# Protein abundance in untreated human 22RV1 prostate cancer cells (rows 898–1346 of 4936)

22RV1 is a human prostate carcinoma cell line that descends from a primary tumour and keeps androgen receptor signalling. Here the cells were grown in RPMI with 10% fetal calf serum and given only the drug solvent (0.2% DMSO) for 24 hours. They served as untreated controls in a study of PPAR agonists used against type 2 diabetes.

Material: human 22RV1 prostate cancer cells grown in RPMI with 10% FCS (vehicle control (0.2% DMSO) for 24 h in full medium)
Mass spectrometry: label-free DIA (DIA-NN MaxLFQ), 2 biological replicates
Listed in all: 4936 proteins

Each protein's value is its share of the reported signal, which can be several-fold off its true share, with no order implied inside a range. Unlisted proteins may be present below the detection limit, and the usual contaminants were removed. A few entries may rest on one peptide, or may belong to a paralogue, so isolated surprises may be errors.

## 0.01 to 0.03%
ABCA2 (ATP-binding cassette sub-family A member 2)
ABHD10 (Palmitoyl-protein thioesterase ABHD10, mitochondrial)
ABHD14B (Putative protein-lysine deacylase ABHD14B)
ABI1 (Abl interactor 1)
ABI2 (Abl interactor 2)
ACADM (Medium-chain specific acyl-CoA dehydrogenase, mitochondrial)
ACADVL (Very long-chain specific acyl-CoA dehydrogenase, mitochondrial)
ACTBL2 (Beta-actin-like protein 2)
ACTL6A (Actin-like protein 6A)
ACTR2 (Actin-related protein 2)
ACTR3 (Actin-related protein 3)
ACY1 (Aminoacylase-1)
ADAM15 (Disintegrin and metalloproteinase domain-containing protein 15)
AGR2 (Anterior gradient protein 2 homolog)
AHNAK2 (Protein AHNAK2)
AIFM1 (Apoptosis-inducing factor 1, mitochondrial)
AIP (AH receptor-interacting protein)
AKR1A1 (Aldo-keto reductase family 1 member A1)
AKR1C3 (Aldo-keto reductase family 1 member C3)
ALDH6A1 (Methylmalonate-semialdehyde/malonate-semialdehyde dehydrogenase [acylating], mitochondrial)
ALDOC (Fructose-bisphosphate aldolase C)
ANXA1 (Annexin A1)
ANXA11 (Annexin A11)
AP2B1 (AP-2 complex subunit beta)
APEH (Acylamino-acid-releasing enzyme)
APOD (Apolipoprotein D)
ARF4 (ADP-ribosylation factor 4)
ARFGAP1 (ADP-ribosylation factor GTPase-activating protein 1)
ARPC1A (Actin-related protein 2/3 complex subunit 1A)
ARPC3 (Actin-related protein 2/3 complex subunit 3)
ASNS (Asparagine synthetase [glutamine-hydrolyzing])
ASPSCR1 (Tether containing UBX domain for GLUT4)
ATP5F1C (ATP synthase F(1) complex subunit gamma, mitochondrial)
ATP5ME (ATP synthase F(0) complex subunit e, mitochondrial)
ATXN10 (Ataxin-10)
BAG1 (BAG family molecular chaperone regulator 1)
BANF1 (Barrier-to-autointegration factor)
BLMH (Bleomycin hydrolase)
BLTP2 (Bridge-like lipid transfer protein family member 2)
BZW2 (eIF5-mimic protein 1)
C11orf68 (UPF0696 protein C11orf68)
CACNA2D1 (Voltage-dependent calcium channel subunit alpha-2/delta-1)
CAMK2D (Calcium/calmodulin-dependent protein kinase type II subunit delta)
CAPZA2 (F-actin-capping protein subunit alpha-2)
CARD19 (Caspase recruitment domain-containing protein 19)
CBLL1 (E3 ubiquitin-protein ligase Hakai)
CBR3 (Carbonyl reductase [NADPH] 3)
CBX1 (Chromobox protein homolog 1)
CCAR2 (Cell cycle and apoptosis regulator protein 2)
CCT6B (T-complex protein 1 subunit zeta-2)
CD2AP (CD2-associated protein)
CDH1 (Cadherin-1)
CEBPZOS (Protein CEBPZOS)
CELF1 (CUGBP Elav-like family member 1)
CHCHD4 (Mitochondrial intermembrane space import and assembly protein 40)
CHMP1B (Charged multivesicular body protein 1b)
CHMP4A (Charged multivesicular body protein 4a)
CKM (Creatine kinase M-type)
CMBL (Carboxymethylenebutenolidase homolog)
CNN2 (Calponin-2)
CNOT2 (CCR4-NOT transcription complex subunit 2)
CNOT9 (CCR4-NOT transcription complex subunit 9)
COPE (Coatomer subunit epsilon)
COPS2 (COP9 signalosome complex subunit 2)
COPS4 (COP9 signalosome complex subunit 4)
COPS7B (COP9 signalosome complex subunit 7b)
COQ9 (Ubiquinone biosynthesis protein COQ9, mitochondrial)
CORO1C (Coronin-1C)
CPA4 (Carboxypeptidase A4)
CRELD2 (Protein disulfide isomerase CRELD2)
CRIP1 (Cysteine-rich protein 1)
CROCC (Rootletin)
CST4 (Cystatin-S)
CTSC (Dipeptidyl peptidase 1)
CUEDC2 (CUE domain-containing protein 2)
CYB5A (Cytochrome b5)
CYB5R1 (NADH-cytochrome b5 reductase 1)
CYB5R3 (NADH-cytochrome b5 reductase 3)
CYRIB (CYFIP-related Rac1 interactor B)
CZIB (CXXC motif containing zinc binding protein)
DDB1 (DNA damage-binding protein 1)
DDOST (Dolichyl-diphosphooligosaccharide--protein glycosyltransferase 48 kDa subunit)
DDX21 (Nucleolar RNA helicase 2)
DECR1 (2,4-dienoyl-CoA reductase [(3E)-enoyl-CoA-producing], mitochondrial)
DECR2 (Peroxisomal 2,4-dienoyl-CoA reductase [(3E)-enoyl-CoA-producing])
DLD (Dihydrolipoyl dehydrogenase, mitochondrial)
DNAJB11 (DnaJ homolog subfamily B member 11)
DPP7 (Dipeptidyl peptidase 2)
DPYSL2 (Dihydropyrimidinase-related protein 2)
DPYSL3 (Dihydropyrimidinase-related protein 3)
DRAP1 (Dr1-associated corepressor)
DYNC1I2 (Cytoplasmic dynein 1 intermediate chain 2)
DYNLL2 (Dynein light chain 2, cytoplasmic)
EBNA1BP2 (Probable rRNA-processing protein EBP2)
EBP (3-beta-hydroxysteroid-Delta(8),Delta(7)-isomerase)
ECM1 (Extracellular matrix protein 1)
EIF3B (Eukaryotic translation initiation factor 3 subunit B)
EIF3H (Eukaryotic translation initiation factor 3 subunit H)
EIF4E (Eukaryotic translation initiation factor 4E)
EIF4G1 (Eukaryotic translation initiation factor 4 gamma 1)
ELOB (Elongin-B)
ELOC (Elongin-C)
EMC8 (ER membrane protein complex subunit 8)
EPCAM (Epithelial cell adhesion molecule)
EPS8L2 (Epidermal growth factor receptor kinase substrate 8-like protein 2)
ERGIC3 (Endoplasmic reticulum-Golgi intermediate compartment protein 3)
ERH (Enhancer of rudimentary homolog)
ESYT1 (Extended synaptotagmin-1)
EXOSC6 (Exosome complex component MTR3)
FARSA (Phenylalanine--tRNA ligase alpha subunit)
FBL (rRNA 2'-O-methyltransferase fibrillarin)
FERMT2 (Fermitin family homolog 2)
FKBP1A (Peptidyl-prolyl cis-trans isomerase FKBP1A)
FKBP2 (Peptidyl-prolyl cis-trans isomerase FKBP2)
FKBP5 (Peptidyl-prolyl cis-trans isomerase FKBP5)
FLNA (Filamin-A)
FOLH1 (Glutamate carboxypeptidase 2)
FOXK1 (Forkhead box protein K1)
FSCN1 (Fascin)
FUNDC2 (FUN14 domain-containing protein 2)
FXYD3 (FXYD domain-containing ion transport regulator 3)
GALE (UDP-glucose 4-epimerase)
GARS1 (Glycine--tRNA ligase)
GART (Trifunctional purine biosynthetic protein adenosine-3)
GATAD2B (Transcriptional repressor p66-beta)
GDI1 (Rab GDP dissociation inhibitor alpha)
GET3 (ATPase GET3)
GGA1 (ADP-ribosylation factor-binding protein GGA1)
GINS4 (DNA replication complex GINS protein SLD5)
GLRX3 (Glutaredoxin-3)
GLTP (Glycolipid transfer protein)
GLUD1 (Glutamate dehydrogenase 1, mitochondrial)
GMFB (Glia maturation factor beta)
GNB2 (Guanine nucleotide-binding protein G(I)/G(S)/G(T) subunit beta-2)
GNL1 (Guanine nucleotide-binding protein-like 1)
GOSR1 (Golgi SNAP receptor complex member 1)
GPRIN3 (G protein-regulated inducer of neurite outgrowth 3)
GRPEL1 (GrpE protein homolog 1, mitochondrial)
GRSF1 (G-rich sequence factor 1)
GRWD1 (Glutamate-rich WD repeat-containing protein 1)
GSDMA (Gasdermin-A)
GSR (Glutathione reductase, mitochondrial)
GSTM2 (Glutathione S-transferase Mu 2)
GTF2F2 (General transcription factor IIF subunit 2)
GTF2I (General transcription factor II-I)
HADH (Hydroxyacyl-coenzyme A dehydrogenase, mitochondrial)
HADHA (Trifunctional enzyme subunit alpha, mitochondrial)
HADHB (Trifunctional enzyme subunit beta, mitochondrial)
HAGH (Hydroxyacylglutathione hydrolase, mitochondrial)
HARS1 (Histidine--tRNA ligase, cytoplasmic)
HDHD5 (Haloacid dehalogenase-like hydrolase domain-containing 5)
HEXIM1 (Protein HEXIM1)
HGS (Hepatocyte growth factor-regulated tyrosine kinase substrate)
HINT2 (Adenosine 5'-monophosphoramidase HINT2)
HINT3 (Adenosine 5'-monophosphoramidase HINT3)
HK1 (Hexokinase-1)
HMOX1 (Heme oxygenase 1)
HMOX2 (Heme oxygenase 2)
HPGD (15-hydroxyprostaglandin dehydrogenase [NAD(+)])
HSD17B4 (Peroxisomal multifunctional enzyme type 2)
HSP90AB2P (Putative heat shock protein HSP 90-beta 2)
HSPA2 (Heat shock-related 70 kDa protein 2)
HSPA4 (Heat shock 70 kDa protein 4)
HSPBP1 (Hsp70-binding protein 1)
HSPH1 (Heat shock protein 105 kDa)
IDE (Insulin-degrading enzyme)
IDH2 (Isocitrate dehydrogenase [NADP], mitochondrial)
IDI1 (Isopentenyl-diphosphate Delta-isomerase 1)
IFITM3 (Interferon-induced transmembrane protein 3)
IGFBP2 (Insulin-like growth factor-binding protein 2)
IMMT (MICOS complex subunit MIC60)
IRF2BP1 (Interferon regulatory factor 2-binding protein 1)
IRF2BPL (Probable E3 ubiquitin-protein ligase IRF2BPL)
IST1 (IST1 homolog)
ITGA2 (Integrin alpha-2)
ITGA6 (Integrin alpha-6)
KLC1 (Kinesin light chain 1)
LDHAL6B (L-lactate dehydrogenase A-like 6B)
LEMD3 (Inner nuclear membrane protein Man1)
LIN7C (Protein lin-7 homolog C)
LPP (Lipoma-preferred partner)
LRPPRC (Leucine-rich PPR motif-containing protein, mitochondrial)
LRRC47 (Leucine-rich repeat-containing protein 47)
LSM14A (Protein LSM14 homolog A)
LSM8 (U6 snRNA-associated Sm-like protein LSm8)
MACF1 (Microtubule-actin cross-linking factor 1, isoforms 1/2/3/4/5)
MANEAL (Glycoprotein endo-alpha-1,2-mannosidase-like protein)
MAP2 (Microtubule-associated protein 2)
MARS1 (Methionine--tRNA ligase, cytoplasmic)
MAT2A (S-adenosylmethionine synthase isoform type-2)
MATR3 (Matrin-3)
MCM4 (DNA replication licensing factor MCM4)
MEMO1 (Protein MEMO1)
MEPCE (7SK snRNA methylphosphate capping enzyme)
MESD (LRP chaperone MESD)
METTL26 (Methyltransferase-like 26)
MICOS13 (MICOS complex subunit MIC13)
MMGT1 (ER membrane protein complex subunit 5)
MOB1B/MOB1A (MOB kinase activator 1B)
MPC2 (Mitochondrial pyruvate carrier 2)
MPDU1 (Mannose-P-dolichol utilization defect 1 protein)
MRFAP1 (MORF4 family-associated protein 1)
MRPL13 (Large ribosomal subunit protein uL13m)
MRPL15 (Large ribosomal subunit protein uL15m)
MRPL17 (Large ribosomal subunit protein bL17m)
MRPL41 (Large ribosomal subunit protein mL41)
MRPS23 (Small ribosomal subunit protein mS23)
MRPS31 (Small ribosomal subunit protein mS31)
MRPS34 (Small ribosomal subunit protein mS34)
MSI2 (RNA-binding protein Musashi homolog 2)
MTCH2 (Mitochondrial carrier homolog 2)
MTPN (Myotrophin)
MYDGF (Myeloid-derived growth factor)
MYH9 (Myosin-9)
NAGA (Alpha-N-acetylgalactosaminidase)
NAMPT (Nicotinamide phosphoribosyltransferase)
NDRG2 (Protein NDRG2)
NDRG3 (Protein NDRG3)
NDUFA8 (NADH dehydrogenase [ubiquinone] 1 alpha subcomplex subunit 8)
NDUFAB1 (Acyl carrier protein, mitochondrial)
NDUFAF4 (NADH dehydrogenase [ubiquinone] 1 alpha subcomplex assembly factor 4)
NDUFB10 (NADH dehydrogenase [ubiquinone] 1 beta subcomplex subunit 10)
NDUFS3 (NADH dehydrogenase [ubiquinone] iron-sulfur protein 3, mitochondrial)
NDUFS4 (NADH dehydrogenase [ubiquinone] iron-sulfur protein 4, mitochondrial)
NEDD8 (Ubiquitin-like protein NEDD8)
NELFA (Negative elongation factor A)
NELFE (Negative elongation factor E)
NFYC (Nuclear transcription factor Y subunit gamma)
NIPSNAP1 (Protein NipSnap homolog 1)
NIPSNAP2 (Protein NipSnap homolog 2)
NPC2 (NPC intracellular cholesterol transporter 2)
NPEPPS (Puromycin-sensitive aminopeptidase)
NPTN (Neuroplastin)
NUDC (Nuclear migration protein nudC)
NUDT1 (Oxidized purine nucleoside triphosphate hydrolase)
NUDT5 (ADP-sugar pyrophosphatase)
NUP98 (Nuclear pore complex protein Nup98-Nup96)
OAT (Ornithine aminotransferase, mitochondrial)
OGDH (2-oxoglutarate dehydrogenase complex component E1)
OTUB1 (Ubiquitin thioesterase OTUB1)
OXSR1 (Serine/threonine-protein kinase OSR1)
PAFAH1B1 (Platelet-activating factor acetylhydrolase IB subunit beta)
PAM16 (Mitochondrial import inner membrane translocase subunit TIM16)
PBLD (Phenazine biosynthesis-like domain-containing protein)
PCLAF (PCNA-associated factor)
PDAP1 (28 kDa heat- and acid-stable phosphoprotein)
PDCD5 (Programmed cell death protein 5)
PDCD6IP (Programmed cell death 6-interacting protein)
PET100 (Protein PET100 homolog, mitochondrial)
PEX14 (Peroxisomal membrane protein PEX14)
PFAS (Phosphoribosylformylglycinamidine synthase)
PFKM (ATP-dependent 6-phosphofructokinase, muscle type)
PGP (Glycerol-3-phosphate phosphatase)
PKP1 (Plakophilin-1)
PLD3 (5'-3' exonuclease PLD3)
PLPBP (Pyridoxal phosphate homeostasis protein)
PPIC (Peptidyl-prolyl cis-trans isomerase C)
PPIH (Peptidyl-prolyl cis-trans isomerase H)
PRAF2 (PRA1 family protein 2)
PRKDC (DNA-dependent protein kinase catalytic subunit)
PRMT1 (Protein arginine N-methyltransferase 1)
PRPF19 (Pre-mRNA-processing factor 19)
PRRC1 (Protein PRRC1)
PRRC2C (Protein PRRC2C)
PSAT1 (Phosphoserine aminotransferase)
PSMB3 (Proteasome subunit beta type-3)
PSMB4 (Proteasome subunit beta type-4)
PSMD13 (26S proteasome non-ATPase regulatory subunit 13)
PSPH (Phosphoserine phosphatase)
PTGES2 (Prostaglandin E synthase 2)
PTK2B (Protein-tyrosine kinase 2-beta)
PTMS (Parathymosin)
PTPA (Serine/threonine-protein phosphatase 2A activator)
PTPN21 (Tyrosine-protein phosphatase non-receptor type 21)
PURA (Transcriptional activator protein Pur-alpha)
PURB (Transcriptional regulator protein Pur-beta)
PYGB (Glycogen phosphorylase, brain form)
RAB10 (Ras-related protein Rab-10)
RAB14 (Ras-related protein Rab-14)
RAB15 (Ras-related protein Rab-15)
RAB35 (Ras-related protein Rab-35)
RAB5B (Ras-related protein Rab-5B)
RAD23A (UV excision repair protein RAD23 homolog A)
RAD54B (DNA repair and recombination protein RAD54B)
RANGAP1 (Ran GTPase-activating protein 1)
RBBP4 (Histone-binding protein RBBP4)
RBM7 (RNA-binding protein 7)
RFC4 (Replication factor C subunit 4)
RHOT2 (Mitochondrial Rho GTPase 2)
RMDN1 (Regulator of microtubule dynamics protein 1)
RNF126 (E3 ubiquitin-protein ligase RNF126)
RNF185 (E3 ubiquitin-protein ligase RNF185)
RNH1 (Ribonuclease inhibitor)
RPA3 (Replication protein A 14 kDa subunit)
RPL13 (Large ribosomal subunit protein eL13)
RPL18 (Large ribosomal subunit protein eL18)
RPL21 (Large ribosomal subunit protein eL21)
RPL24 (Large ribosomal subunit protein eL24)
RPL30 (Large ribosomal subunit protein eL30)
RPRD1A (Regulation of nuclear pre-mRNA domain-containing protein 1A)
RPS23 (Small ribosomal subunit protein uS12)
RPS6 (Small ribosomal subunit protein eS6)
RSL1D1 (Ribosomal L1 domain-containing protein 1)
RTN3 (Reticulon-3)
RUVBL1 (RuvB-like 1)
S100A13 (Protein S100-A13)
SCPEP1 (Retinoid-inducible serine carboxypeptidase)
SDF4 (45 kDa calcium-binding protein)
SEC22B (Vesicle-trafficking protein SEC22b)
SEPHS1 (Selenide, water dikinase 1)
SERPINF1 (Pigment epithelium-derived factor)
SF3A2 (Splicing factor 3A subunit 2)
SF3B2 (Splicing factor 3B subunit 2)
SHC1 (SHC-transforming protein 1)
SLC25A1 (Tricarboxylate transport protein, mitochondrial)
SMARCD2 (SWI/SNF-related matrix-associated actin-dependent regulator of chromatin subfamily D member 2)
SMARCE1 (SWI/SNF-related matrix-associated actin-dependent regulator of chromatin subfamily E member 1)
SNAP23 (Synaptosomal-associated protein 23)
SNF8 (Vacuolar-sorting protein SNF8)
SNRPGP15/SNRPG (Putative small nuclear ribonucleoprotein G-like protein 15)
SNX1 (Sorting nexin-1)
SNX3 (Sorting nexin-3)
SPCS1 (Signal peptidase complex subunit 1)
SPINT1 (Kunitz-type protease inhibitor 1)
SPINT2 (Kunitz-type protease inhibitor 2)
SQSTM1 (Sequestosome-1)
SRSF3 (Serine/arginine-rich splicing factor 3)
SSX2 (Protein SSX2)
STMN2 (Stathmin-2)
STUB1 (E3 ubiquitin-protein ligase CHIP)
STX7 (Syntaxin-7)
STX8 (Syntaxin-8)
SYNGR2 (Synaptogyrin-2)
SYNJ2BP (Synaptojanin-2-binding protein)
TACO1 (Translational activator of cytochrome c oxidase 1)
TARDBP (TAR DNA-binding protein 43)
TERF2IP (Telomeric repeat-binding factor 2-interacting protein 1)
TFAM (Transcription factor A, mitochondrial)
TFAP2A (Transcription factor AP-2-alpha)
THYN1 (Thymocyte nuclear protein 1)
TIA1 (Cytotoxic granule associated RNA binding protein TIA1)
TIMM50 (Mitochondrial import inner membrane translocase subunit TIM50)
TKTL2 (Transketolase-like protein 2)
TMEM205 (Transmembrane protein 205)
TMEM230 (Transmembrane protein 230)
TMX1 (Thioredoxin-related transmembrane protein 1)
TMX3 (Protein disulfide-isomerase TMX3)
TOX4 (TOX high mobility group box family member 4)
TPD52 (Tumor protein D52)
TPD52L2 (Tumor protein D54)
TPP2 (Tripeptidyl-peptidase 2)
TRAFD1 (TRAF-type zinc finger domain-containing protein 1)
TRIQK (Triple QxxK/R motif-containing protein)
TRMT112 (Multifunctional methyltransferase subunit TRM112-like protein)
TRRAP (Transformation/transcription domain-associated protein)
TRUB1 (Pseudouridylate synthase TRUB1)
TSG101 (Tumor susceptibility gene 101 protein)
TSPO (Translocator protein)
TTC1 (Tetratricopeptide repeat protein 1)
TYMP (Thymidine phosphorylase)
UBE2E2 (Ubiquitin-conjugating enzyme E2 E2)
UBE2I (SUMO-conjugating enzyme UBC9)
UBE2K (Ubiquitin-conjugating enzyme E2 K)
UBQLN4 (Ubiquilin-4)
UBXN1 (UBX domain-containing protein 1)
UFM1 (Ubiquitin-fold modifier 1)
UQCR10 (Cytochrome b-c1 complex subunit 9)
UQCRQ (Cytochrome b-c1 complex subunit 8)
USE1 (Vesicle transport protein USE1)
USP10 (Ubiquitin carboxyl-terminal hydrolase 10)
VAT1 (Synaptic vesicle membrane protein VAT-1 homolog)
VBP1 (Prefoldin subunit 3)
VRK1 (Serine/threonine-protein kinase VRK1)
VTI1B (Vesicle transport through interaction with t-SNAREs homolog 1B)
WASL (Actin nucleation-promoting factor WASL)
WDR1 (WD repeat-containing protein 1)
XRN2 (5'-3' exoribonuclease 2)
YTHDF3 (YTH domain-containing family protein 3)
ZC3H14 (Zinc finger CCCH domain-containing protein 14)
ZCCHC8 (Zinc finger CCHC domain-containing protein 8)
ZFPL1 (Zinc finger protein-like 1)
ZPR1 (Zinc finger protein ZPR1)

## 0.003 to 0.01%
ACTG2 (Actin, gamma-enteric smooth muscle)
ACTR1A (Alpha-centractin)
ALDH4A1 (Delta-1-pyrroline-5-carboxylate dehydrogenase, mitochondrial)
ANXA6 (Annexin A6)
ATG3 (Ubiquitin-like-conjugating enzyme ATG3)
ATP6V1B2 (V-type proton ATPase subunit B, brain isoform)
CAST (Calpastatin)
CCDC154 (Coiled-coil domain-containing protein 154)
CCND1 (G1/S-specific cyclin-D1)
CHCHD3 (MICOS complex subunit MIC19)
CHLSN (Protein cholesin)
COPG1 (Coatomer subunit gamma-1)
COQ7 (NADPH-dependent 3-demethoxyubiquinone 3-hydroxylase, mitochondrial)
CPNE7 (Copine-7)
CTNNB1 (Catenin beta-1)
DCK (Deoxycytidine kinase)
DDRGK1 (DDRGK domain-containing protein 1)
DSTN (Destrin)
EPS15L1 (Epidermal growth factor receptor substrate 15-like 1)
EZR (Ezrin)
FANCI (Fanconi anemia group I protein)
FDX1 (Adrenodoxin, mitochondrial)
GALK1 (Galactokinase)
GORASP2 (Golgi reassembly-stacking protein 2)
HCCS (Holocytochrome c-type synthase)
IRF3 (Interferon regulatory factor 3)
KRAS (GTPase KRas)
L1RE1 (LINE-1 retrotransposable element ORF1 protein)
MANF (Mesencephalic astrocyte-derived neurotrophic factor)
MUC13 (Mucin-13)
NAGK (N-acetyl-D-glucosamine kinase)
NCKAP1 (Nck-associated protein 1)
NDUFB8 (NADH dehydrogenase [ubiquinone] 1 beta subcomplex subunit 8, mitochondrial)
NDUFC2 (NADH dehydrogenase [ubiquinone] 1 subunit C2)
NHERF1 (Na(+)/H(+) exchange regulatory cofactor NHE-RF1)
NPM3 (Nucleoplasmin-3)
PACSIN2 (Protein kinase C and casein kinase substrate in neurons protein 2)
PBDC1 (Protein PBDC1)
PFN2 (Profilin-2)
POLDIP3 (Polymerase delta-interacting protein 3)
POM121C (Nuclear envelope pore membrane protein POM 121C)
PPHLN1 (Periphilin-1)
PPME1 (Protein phosphatase methylesterase 1)
PPP1R13L (RelA-associated inhibitor)
PUM1 (Pumilio homolog 1)
PUS1 (Pseudouridylate synthase 1 homolog)
QSOX1 (Sulfhydryl oxidase 1)
RALGAPB (Ral GTPase-activating protein subunit beta)
RDH13 (Retinol dehydrogenase 13)
RHOG (Rho-related GTP-binding protein RhoG)
RIF1 (Telomere-associated protein RIF1)
RNASEH2C (Ribonuclease H2 subunit C)
RPL26 (Large ribosomal subunit protein uL24)
S100A14 (Protein S100-A14)
SAR1B (Small COPII coat GTPase SAR1B)
SDHA (Succinate dehydrogenase [ubiquinone] flavoprotein subunit, mitochondrial)
SEPTIN2 (Septin-2)
SLAIN2 (SLAIN motif-containing protein 2)
SMNDC1 (Survival of motor neuron-related-splicing factor 30)
STAM (Signal transducing adapter molecule 1)
TACC3 (Transforming acidic coiled-coil-containing protein 3)
TLN1 (Talin-1)
TSN (Translin)
TSR1 (Pre-rRNA-processing protein TSR1 homolog)
TXLNA (Alpha-taxilin)
UBA2 (SUMO-activating enzyme subunit 2)
VARS1 (Valine--tRNA ligase)